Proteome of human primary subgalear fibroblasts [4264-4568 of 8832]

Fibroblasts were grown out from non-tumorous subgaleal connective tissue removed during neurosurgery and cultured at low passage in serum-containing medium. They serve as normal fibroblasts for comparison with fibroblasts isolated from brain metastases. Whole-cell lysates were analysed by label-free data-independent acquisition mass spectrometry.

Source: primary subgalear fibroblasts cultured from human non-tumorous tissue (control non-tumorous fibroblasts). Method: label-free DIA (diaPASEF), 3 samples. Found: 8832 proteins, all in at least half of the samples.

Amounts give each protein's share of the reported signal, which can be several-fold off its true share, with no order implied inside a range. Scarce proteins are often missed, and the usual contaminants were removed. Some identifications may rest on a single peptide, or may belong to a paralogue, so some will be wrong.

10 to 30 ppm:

| symbol | accession | description |
| --- | --- | --- |
| ABCA1 | O95477 | Phospholipid-transporting ATPase ABCA1 |
| ABLIM3 | O94929 | Actin-binding LIM protein 3 |
| AFDN | P55196 | Afadin |
| AFG2B | Q9BVQ7 | ATPase family gene 2 protein homolog B |
| AGAP3 | Q96P47 | Arf-GAP with GTPase, ANK repeat and PH domain-containing protein 3 |
| AHCTF1 | Q8WYP5 | Protein ELYS |
| AKAP8 | O43823 | A-kinase anchor protein 8 |
| ALMS1 | Q8TCU4 | Centrosome-associated protein ALMS1 |
| ANAPC15 | P60006 | Anaphase-promoting complex subunit 15 |
| ANKRD44 | Q8N8A2 | Serine/threonine-protein phosphatase 6 regulatory ankyrin repeat subunit B |
| APBB1IP | Q7Z5R6 | Amyloid beta A4 precursor protein-binding family B member 1-interacting protein |
| APH1A | Q96BI3 | Gamma-secretase subunit APH-1A |
| APOO | Q9BUR5 | MICOS complex subunit MIC26 |
| ARAP3 | Q8WWN8 | Arf-GAP with Rho-GAP domain, ANK repeat and PH domain-containing protein 3 |
| ARHGAP21 | Q5T5U3 | Rho GTPase-activating protein 21 |
| ARHGAP6 | O43182 | Rho GTPase-activating protein 6 |
| ARID1A | O14497 | AT-rich interactive domain-containing protein 1A |
| ARL2BP | Q9Y2Y0 | ADP-ribosylation factor-like protein 2-binding protein |
| ARMC6 | Q6NXE6 | Armadillo repeat-containing protein 6 |
| ARPIN | Q7Z6K5 | Arpin |
| ARVCF | O00192 | Splicing regulator ARVCF |
| AS3MT | Q9HBK9 | Arsenite methyltransferase |
| ASB3 | Q9Y575 | Ankyrin repeat and SOCS box protein 3 |
| ASH2L | Q9UBL3 | Set1/Ash2 histone methyltransferase complex subunit ASH2 |
| ATE1 | O95260 | Arginyl-tRNA--protein transferase 1 |
| ATP5PF | P18859 | ATP synthase peripheral stalk subunit F6, mitochondrial |
| ATRN | O75882 | Attractin |
| BAZ1B | Q9UIG0 | Tyrosine-protein kinase BAZ1B |
| BCAS3 | Q9H6U6 | BCAS3 microtubule associated cell migration factor |
| BCL10 | O95999 | B-cell lymphoma/leukemia 10 |
| BLOC1S1 | P78537 | Biogenesis of lysosome-related organelles complex 1 subunit 1 |
| BLOC1S4 | Q9NUP1 | Biogenesis of lysosome-related organelles complex 1 subunit 4 |
| BMP2K | Q9NSY1 | BMP-2-inducible protein kinase |
| BNIP2 | Q12982 | BCL2/adenovirus E1B 19 kDa protein-interacting protein 2 |
| BSCL2 | Q96G97 | Seipin |
| BTAF1 | O14981 | TATA-binding protein-associated factor 172 |
| C17orf75 | Q9HAS0 | Protein Njmu-R1 |
| C1GALT1C1 | Q96EU7 | C1GALT1-specific chaperone 1 |
| C1R | P00736 | Complement C1r subcomponent |
| CALHM2 | Q9HA72 | Calcium homeostasis modulator protein 2 |
| CAMK2B | Q13554 | Calcium/calmodulin-dependent protein kinase type II subunit beta |
| CAMSAP2 | Q08AD1 | Calmodulin-regulated spectrin-associated protein 2 |
| CARD16 | Q5EG05 | Caspase recruitment domain-containing protein 16 |
| CCDC134 | Q9H6E4 | Coiled-coil domain-containing protein 134 |
| CD2BP2 | O95400 | CD2 antigen cytoplasmic tail-binding protein 2 |
| CDC40 | O60508 | Pre-mRNA-processing factor 17 |
| CDC42EP3 | Q9UKI2 | Cdc42 effector protein 3 |
| CDC42EP5 | Q6NZY7 | Cdc42 effector protein 5 |
| CERCAM | Q5T4B2 | Inactive glycosyltransferase 25 family member 3 |
| CES2 | O00748 | Cocaine esterase |
| CFAP20 | Q9Y6A4 | Cilia- and flagella-associated protein 20 |
| CFAP36 | Q96G28 | Cilia- and flagella-associated protein 36 |
| CLP1 | Q92989 | Polyribonucleotide 5'-hydroxyl-kinase Clp1 |
| CMSS1 | Q9BQ75 | Protein CMSS1 |
| CNOT11 | Q9UKZ1 | CCR4-NOT transcription complex subunit 11 |
| COG7 | P83436 | Conserved oligomeric Golgi complex subunit 7 |
| COX8A | P10176 | Cytochrome c oxidase subunit 8A, mitochondrial |
| CREBBP | Q92793 | CREB-binding protein |
| CROCC | Q5TZA2 | Rootletin |
| DCBLD2 | Q96PD2 | Discoidin, CUB and LCCL domain-containing protein 2 |
| DDX60L | Q5H9U9 | Probable ATP-dependent RNA helicase DDX60-like |
| DENND3 | A2RUS2 | DENN domain-containing protein 3 |
| DHX16 | O60231 | Pre-mRNA-splicing factor ATP-dependent RNA helicase DHX16 |
| DMGDH | Q9UI17 | Dimethylglycine dehydrogenase, mitochondrial |
| DMXL1 | Q9Y485 | DmX-like protein 1 |
| DNAJC6 | O75061 | Auxilin |
| DNAJC9 | Q8WXX5 | DnaJ homolog subfamily C member 9 |
| EEPD1 | Q7L9B9 | Endonuclease/exonuclease/phosphatase family domain-containing protein 1 |
| EFEMP1 | Q12805 | EGF-containing fibulin-like extracellular matrix protein 1 |
| ELOVL1 | Q9BW60 | Very long chain fatty acid elongase 1 |
| ENPP2 | Q13822 | Autotaxin |
| ERCC2 | P18074 | General transcription and DNA repair factor IIH helicase subunit XPD |
| ERCC6 | Q03468 | DNA excision repair protein ERCC-6 |
| ESF1 | Q9H501 | ESF1 homolog |
| EXOSC1 | Q9Y3B2 | Exosome complex component CSL4 |
| EXOSC2 | Q13868 | Exosome complex component RRP4 |
| EXOSC8 | Q96B26 | Exosome complex component RRP43 |
| EXOSC9 | Q06265 | Exosome complex component RRP45 |
| FAIM | Q9NVQ4 | Fas apoptotic inhibitory molecule 1 |
| FAM120B | Q96EK7 | Constitutive coactivator of peroxisome proliferator-activated receptor gamma |
| FBXO22 | Q8NEZ5 | F-box only protein 22 |
| FCSK | Q8N0W3 | L-fucose kinase |
| FLAD1 | Q8NFF5 | FAD synthase |
| FMNL3 | Q8IVF7 | Formin-like protein 3 |
| FNBP1 | Q96RU3 | Formin-binding protein 1 |
| FPGT | O14772 | Fucose-1-phosphate guanylyltransferase |
| FRYL | O94915 | Protein furry homolog-like |
| GALNT5 | Q7Z7M9 | Polypeptide N-acetylgalactosaminyltransferase 5 |
| GATAD2B | Q8WXI9 | Transcriptional repressor p66-beta |
| GDE1 | Q9NZC3 | Glycerophosphodiester phosphodiesterase 1 |
| GGCX | P38435 | Vitamin K-dependent gamma-carboxylase |
| GJA1 | P17302 | Gap junction alpha-1 protein |
| GLB1L | Q6UWU2 | Beta-galactosidase-1-like protein |
| GOLM1 | Q8NBJ4 | Golgi membrane protein 1 |
| GRK2 | P25098 | Beta-adrenergic receptor kinase 1 |
| GTF2A1 | P52655 | Transcription initiation factor IIA subunit 1 |
| H1-1 | Q02539 | Histone H1.1 |
| HEATR6 | Q6AI08 | HEAT repeat-containing protein 6 |
| HERC1 | Q15751 | Probable E3 ubiquitin-protein ligase HERC1 |
| HMCN1 | Q96RW7 | Hemicentin-1 |
| HMGN3 | Q15651 | High mobility group nucleosome-binding domain-containing protein 3 |
| HOMER2 | Q9NSB8 | Homer protein homolog 2 |
| HSD17B7 | P56937 | 3-keto-steroid reductase/17-beta-hydroxysteroid dehydrogenase 7 |
| HSPB2 | Q16082 | Heat shock protein beta-2 |
| HYPK | Q9NX55 | Huntingtin-interacting protein K |
| IDUA | P35475 | Alpha-L-iduronidase |
| IFIT2 | P09913 | Interferon-induced protein with tetratricopeptide repeats 2 |
| IFT80 | Q9P2H3 | Intraflagellar transport protein 80 homolog |
| IFT81 | Q8WYA0 | Intraflagellar transport protein 81 homolog |
| IGFBP4 | P22692 | Insulin-like growth factor-binding protein 4 |
| IMP3 | Q9NV31 | U3 small nucleolar ribonucleoprotein protein IMP3 |
| INTS2 | Q9H0H0 | Integrator complex subunit 2 |
| KDM3B | Q7LBC6 | Lysine-specific demethylase 3B |
| KDR | P35968 | Vascular endothelial growth factor receptor 2 |
| KIAA1217 | Q5T5P2 | Sickle tail protein homolog |
| KLHL22 | Q53GT1 | Kelch-like protein 22 |
| KLHL9 | Q9P2J3 | Kelch-like protein 9 |
| KRAS | P01116 | GTPase KRas |
| KRIT1 | O00522 | Krev interaction trapped protein 1 |
| LACC1 | Q8IV20 | Purine nucleoside phosphorylase LACC1 |
| LAMTOR4 | Q0VGL1 | Ragulator complex protein LAMTOR4 |
| LIMCH1 | Q9UPQ0 | LIM and calponin homology domains-containing protein 1 |
| LIN7C | Q9NUP9 | Protein lin-7 homolog C |
| LMTK2 | Q8IWU2 | Serine/threonine-protein kinase LMTK2 |
| LRCH1 | Q9Y2L9 | Leucine-rich repeat and calponin homology domain-containing protein 1 |
| LRRC8D | Q7L1W4 | Volume-regulated anion channel subunit LRRC8D |
| LTBP3 | Q9NS15 | Latent-transforming growth factor beta-binding protein 3 |
| LYRM7 | Q5U5X0 | Complex III assembly factor LYRM7 |
| MANBA | O00462 | Beta-mannosidase |
| MAP3K4 | Q9Y6R4 | Mitogen-activated protein kinase kinase kinase 4 |
| MAP3K7 | O43318 | Mitogen-activated protein kinase kinase kinase 7 |
| MAPRE3 | Q9UPY8 | Microtubule-associated protein RP/EB family member 3 |
| MARK2 | Q7KZI7 | Serine/threonine-protein kinase MARK2 |
| MARK3 | P27448 | MAP/microtubule affinity-regulating kinase 3 |
| MCRIP1 | C9JLW8 | Mapk-regulated corepressor-interacting protein 1 |
| MDP1 | Q86V88 | Magnesium-dependent phosphatase 1 |
| MEA1 | Q16626 | Male-enhanced antigen 1 |
| MFAP1 | P55081 | Microfibrillar-associated protein 1 |
| MFSD8 | Q8NHS3 | Major facilitator superfamily domain-containing protein 8 |
| MICU2 | Q8IYU8 | Calcium uptake protein 2, mitochondrial |
| MID1 | O15344 | E3 ubiquitin-protein ligase Midline-1 |
| MKKS | Q9HB66 | Alternative protein MKKS |
| MRPL3 | P09001 | Large ribosomal subunit protein uL3m |
| MRPL53 | Q96EL3 | Large ribosomal subunit protein mL53 |
| MRPL55 | Q7Z7F7 | Large ribosomal subunit protein mL55 |
| MRPS18A | Q9NVS2 | Large ribosomal subunit protein mL66 |
| MRPS2 | Q9Y399 | Small ribosomal subunit protein uS2m |
| MRPS30 | Q9NP92 | Large ribosomal subunit protein mL65 |
| MSH2 | P43246 | DNA mismatch repair protein Msh2 |
| MT-ND5 | P03915 | NADH-ubiquinone oxidoreductase chain 5 |
| MTA3 | Q9BTC8 | Metastasis-associated protein MTA3 |
| MTARC2 | Q969Z3 | Mitochondrial amidoxime reducing component 2 |
| MTFR1L | Q9H019 | Mitochondrial fission regulator 1-like |
| MTPAP | Q9NVV4 | Poly(A) RNA polymerase, mitochondrial |
| NAV1 | Q8NEY1 | Neuron navigator 1 |
| NEK1 | Q96PY6 | Serine/threonine-protein kinase Nek1 |
| NELFB | Q8WX92 | Negative elongation factor B |
| NFIC | P08651 | Nuclear factor 1 C-type |
| NFKB2 | Q00653 | Nuclear factor NF-kappa-B p100 subunit |
| NFYA | P23511 | Nuclear transcription factor Y subunit alpha |
| NINL | Q9Y2I6 | Ninein-like protein |
| NOC2L | Q9Y3T9 | Nucleolar complex protein 2 homolog |
| NOTCH1 | P46531 | Neurogenic locus notch homolog protein 1 |
| NR2C2AP | Q86WQ0 | Nuclear receptor 2C2-associated protein |
| NR2F1 | P10589 | COUP transcription factor 1 |
| NRBF2 | Q96F24 | Nuclear receptor-binding factor 2 |
| NSA2 | O95478 | Ribosome biogenesis protein NSA2 homolog |
| NUDT3 | O95989 | Diphosphoinositol polyphosphate phosphohydrolase 1 |
| PAK4 | O96013 | Serine/threonine-protein kinase PAK 4 |
| PANX1 | Q96RD7 | Pannexin-1 |
| PCDHGB7 | Q9Y5F8 | Protocadherin gamma-B7 |
| PDE5A | O76074 | cGMP-specific 3',5'-cyclic phosphodiesterase |
| PDE6D | O43924 | Retinal rod rhodopsin-sensitive cGMP 3',5'-cyclic phosphodiesterase subunit delta |
| PDZRN3 | Q9UPQ7 | E3 ubiquitin-protein ligase PDZRN3 |
| PEX16 | Q9Y5Y5 | Peroxisomal membrane protein PEX16 |
| PGAM5 | Q96HS1 | Serine/threonine-protein phosphatase PGAM5, mitochondrial |
| PHF3 | Q92576 | PHD finger protein 3 |
| PIGG | Q5H8A4 | GPI ethanolamine phosphate transferase 2, catalytic subunit |
| PKP1 | Q13835 | Plakophilin-1 |
| PKP4 | Q99569 | Plakophilin-4 |
| PLD2 | O14939 | Phospholipase D2 |
| PLEKHA5 | Q9HAU0 | Pleckstrin homology domain-containing family A member 5 |
| PLEKHH1 | Q9ULM0 | Pleckstrin homology domain-containing family H member 1 |
| PLXNB1 | O43157 | Plexin-B1 |
| PLXNC1 | O60486 | Plexin-C1 |
| PNKP | Q96T60 | Bifunctional polynucleotide phosphatase/kinase |
| PNMA8B | Q9ULN7 | Paraneoplastic antigen-like protein 8B |
| PNPLA8 | Q9NP80 | Calcium-independent phospholipase A2-gamma |
| POLR2J/POLR2J3 | P52435 | DNA-directed RNA polymerase II subunit RPB11-a |
| POLR2M | P0CAP2 | DNA-directed RNA polymerase II subunit GRINL1A |
| PPIL4 | Q8WUA2 | Peptidyl-prolyl cis-trans isomerase-like 4 |
| PPP1R12B | O60237 | Protein phosphatase 1 regulatory subunit 12B |
| PPP6R2 | O75170 | Serine/threonine-protein phosphatase 6 regulatory subunit 2 |
| PPWD1 | Q96BP3 | Peptidylprolyl isomerase domain and WD repeat-containing protein 1 |
| PREPL | Q4J6C6 | Prolyl endopeptidase-like |
| PRKCI | P41743 | Protein kinase C iota type |
| PTPRF | P10586 | Receptor-type tyrosine-protein phosphatase F |
| PUS7 | Q96PZ0 | Pseudouridylate synthase 7 homolog |
| PWP1 | Q13610 | Periodic tryptophan protein 1 homolog |
| RABL3 | Q5HYI8 | Rab-like protein 3 |
| RACGAP1 | Q9H0H5 | Rac GTPase-activating protein 1 |
| RBM26 | Q5T8P6 | RNA-binding protein 26 |
| RBM38 | Q9H0Z9 | RNA-binding protein 38 |
| REEP4 | Q9H6H4 | Receptor expression-enhancing protein 4 |
| RFC4 | P35249 | Replication factor C subunit 4 |
| RFC5 | P40937 | Replication factor C subunit 5 |
| RINT1 | Q6NUQ1 | RAD50-interacting protein 1 |
| RNF214 | Q8ND24 | RING finger protein 214 |
| RPAP1 | Q9BWH6 | RNA polymerase II-associated protein 1 |
| RPP40 | O75818 | Ribonuclease P protein subunit p40 |
| RPRD2 | Q5VT52 | Regulation of nuclear pre-mRNA domain-containing protein 2 |
| S1PR3 | Q99500 | Sphingosine 1-phosphate receptor 3 |
| SANBR | Q6NSI8 | SANT and BTB domain regulator of class switch recombination |
| SCRN3 | Q0VDG4 | Secernin-3 |
| SCUBE3 | Q8IX30 | Signal peptide, CUB and EGF-like domain-containing protein 3 |
| SDF2L1 | Q9HCN8 | Stromal cell-derived factor 2-like protein 1 |
| SDHAF2 | Q9NX18 | Succinate dehydrogenase assembly factor 2, mitochondrial |
| SDHC | Q99643 | Succinate dehydrogenase cytochrome b560 subunit, mitochondrial |
| SERF2 | P84101 | Small EDRK-rich factor 2 |
| SH3BP4 | Q9P0V3 | SH3 domain-binding protein 4 |
| SH3RF1 | Q7Z6J0 | E3 ubiquitin-protein ligase SH3RF1 |
| SHARPIN | Q9H0F6 | Sharpin |
| SIAE | Q9HAT2 | Sialate O-acetylesterase |
| SIPA1 | Q96FS4 | Signal-induced proliferation-associated protein 1 |
| SLC15A4 | Q8N697 | Solute carrier family 15 member 4 |
| SLC25A10 | Q9UBX3 | Mitochondrial dicarboxylate carrier |
| SLC26A11 | Q86WA9 | Sodium-independent sulfate anion transporter |
| SLC29A1 | Q99808 | Equilibrative nucleoside transporter 1 |
| SLC2A1 | P11166 | Solute carrier family 2, facilitated glucose transporter member 1 |
| SLC35E1 | Q96K37 | Solute carrier family 35 member E1 |
| SLC35F6 | Q8N357 | Solute carrier family 35 member F6 |
| SLC36A1 | Q7Z2H8 | Proton-coupled amino acid transporter 1 |
| SLC39A11 | Q8N1S5 | Zinc transporter ZIP11 |
| SLC4A7 | Q9Y6M7 | Sodium bicarbonate cotransporter 3 |
| SLC7A11 | Q9UPY5 | Cystine/glutamate transporter |
| SLC9A6 | Q92581 | Sodium/hydrogen exchanger 6 |
| SLFN11 | Q7Z7L1 | Schlafen family member 11 |
| SMAP1 | Q8IYB5 | Stromal membrane-associated protein 1 |
| SMARCA4 | P51532 | SWI/SNF-related matrix-associated actin-dependent regulator of chromatin subfamily A member 4 |
| SMG1 | Q96Q15 | Serine/threonine-protein kinase SMG1 |
| SMPD4 | Q9NXE4 | Sphingomyelin phosphodiesterase 4 |
| SMYD3 | Q9H7B4 | Histone-lysine N-methyltransferase SMYD3 |
| SNX19 | Q92543 | Sorting nexin-19 |
| SPATA18 | Q8TC71 | Mitochondria-eating protein |
| SPIN1 | Q9Y657 | Spindlin-1 |
| SRBD1 | Q8N5C6 | S1 RNA-binding domain-containing protein 1 |
| SSU72 | Q9NP77 | RNA polymerase II subunit A C-terminal domain phosphatase SSU72 |
| STARD5 | Q9NSY2 | StAR-related lipid transfer protein 5 |
| STARD7 | Q9NQZ5 | StAR-related lipid transfer protein 7, mitochondrial |
| STX3 | Q13277 | Syntaxin-3 |
| SUN3 | Q8TAQ9 | SUN domain-containing protein 3 |
| TBC1D20 | Q96BZ9 | TBC1 domain family member 20 |
| TBC1D4 | O60343 | TBC1 domain family member 4 |
| TDRD7 | Q8NHU6 | Tudor domain-containing protein 7 |
| THYN1 | Q9P016 | Thymocyte nuclear protein 1 |
| TIMM10 | P62072 | Mitochondrial import inner membrane translocase subunit Tim10 |
| TIMM9 | Q9Y5J7 | Mitochondrial import inner membrane translocase subunit Tim9 |
| TMEM128 | Q5BJH2 | Transmembrane protein 128 |
| TMEM135 | Q86UB9 | Transmembrane protein 135 |
| TMEM167A | Q8TBQ9 | Protein kish-A |
| TMEM9B | Q9NQ34 | Transmembrane protein 9B |
| TMF1 | P82094 | TATA element modulatory factor |
| TMLHE | Q9NVH6 | Trimethyllysine dioxygenase, mitochondrial |
| TMSB10 | P63313 | Thymosin beta-10 |
| TMUB1 | Q9BVT8 | Transmembrane and ubiquitin-like domain-containing protein 1 |
| TP53BP2 | Q13625 | Apoptosis-stimulating of p53 protein 2 |
| TP53I11 | O14683 | Tumor protein p53-inducible protein 11 |
| TRIR | Q9BQ61 | Telomerase RNA component interacting RNase |
| TRPM4 | Q8TD43 | Transient receptor potential cation channel subfamily M member 4 |
| TSEN34 | Q9BSV6 | tRNA-splicing endonuclease subunit Sen34 |
| TSKU | Q8WUA8 | Tsukushi |
| TSPAN4 | O14817 | Tetraspanin-4 |
| TSPEAR | Q8WU66 | Thrombospondin-type laminin G domain and EAR repeat-containing protein |
| TTC28 | Q96AY4 | Tetratricopeptide repeat protein 28 |
| TUBGCP4 | Q9UGJ1 | Gamma-tubulin complex component 4 |
| UBAC2 | Q8NBM4 | Ubiquitin-associated domain-containing protein 2 |
| UBL7 | Q96S82 | Ubiquitin-like protein 7 |
| UBR2 | Q8IWV8 | E3 ubiquitin-protein ligase UBR2 |
| UGGT2 | Q9NYU1 | UDP-glucose:glycoprotein glucosyltransferase 2 |
| ULK3 | Q6PHR2 | Serine/threonine-protein kinase ULK3 |
| UNK | Q9C0B0 | RING finger protein unkempt homolog |
| UQCRH | P07919 | Cytochrome b-c1 complex subunit 6, mitochondrial |
| URB1 | O60287 | Nucleolar pre-ribosomal-associated protein 1 |
| URGCP | Q8TCY9 | Up-regulator of cell proliferation |
| USE1 | Q9NZ43 | Vesicle transport protein USE1 |
| USP11 | P51784 | Ubiquitin carboxyl-terminal hydrolase 11 |
| USP25 | Q9UHP3 | Ubiquitin carboxyl-terminal hydrolase 25 |
| UXT | Q9UBK9 | Protein UXT |
| VPS33B | Q9H267 | Vacuolar protein sorting-associated protein 33B |
| VTI1A | Q96AJ9 | Vesicle transport through interaction with t-SNAREs homolog 1A |
| WDR33 | Q9C0J8 | pre-mRNA 3' end processing protein WDR33 |
| WDR59 | Q6PJI9 | GATOR2 complex protein WDR59 |
| WDR7 | Q9Y4E6 | WD repeat-containing protein 7 |
| WWP1 | Q9H0M0 | NEDD4-like E3 ubiquitin-protein ligase WWP1 |
| XAB2 | Q9HCS7 | Pre-mRNA-splicing factor SYF1 |
| XPO5 | Q9HAV4 | Exportin-5 |
| XYLB | O75191 | Xylulose kinase |
| YIPF3 | Q9GZM5 | Protein YIPF3 |
| YME1L1 | Q96TA2 | ATP-dependent zinc metalloprotease YME1L1 |
| ZC3H4 | Q9UPT8 | Zinc finger CCCH domain-containing protein 4 |
| ZCCHC8 | Q6NZY4 | Zinc finger CCHC domain-containing protein 8 |
| ZFYVE16 | Q7Z3T8 | Zinc finger FYVE domain-containing protein 16 |
| ZFYVE21 | Q9BQ24 | Zinc finger FYVE domain-containing protein 21 |
| ZNF347 | Q96SE7 | Zinc finger protein 347 |
| ZNF598 | Q86UK7 | E3 ubiquitin-protein ligase ZNF598 |